# NCU04535, Spindle pole body component in Neurospora crassa

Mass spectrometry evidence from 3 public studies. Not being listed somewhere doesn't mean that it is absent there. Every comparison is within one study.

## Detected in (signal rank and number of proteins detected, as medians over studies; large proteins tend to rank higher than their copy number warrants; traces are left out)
- mycelium | rank 880 of 3600 (1 study)
- cultured cells | rank 1500 of 3200 (2 studies, 1500 to 1600)
- conidia | rank 2000 of 3600 (1 study)